## Bos taurus N-alpha-acetyltransferase 10 (NAA10) [Q2KI14]

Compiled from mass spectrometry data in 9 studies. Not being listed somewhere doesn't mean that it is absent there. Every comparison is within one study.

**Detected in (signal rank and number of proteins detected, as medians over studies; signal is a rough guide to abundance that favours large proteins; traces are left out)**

* MDBK cells (Bos taurus with Caprine alphaherpesvirus 1) | no. 1100 of 3100 (1 study)
* MDBK cells | no. 1100 of 3100 (1 study)
* rumen epithelium | no. 1400 of 3000 (1 study)
* granulosa cells | no. 1800 of 4100 (1 study)
* kidney | no. 2100 of 5200 (1 study)
* submandibular gland | no. 1700 of 3100 (1 study)
* myoblasts | no. 2200 of 4800 (1 study)
* anterior pituitary | no. 2200 of 3800 (1 study)
* arcuate nucleus | no. 2600 of 4300 (1 study)
* testis | no. 2900 of 4400 (1 study)

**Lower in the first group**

* primary bovine myoblast lines derived from skeletal muscle and expanded in culture | conventional differentiation medium vs undifferentiated myoblasts in myoblast medium | 1.4x (n=2)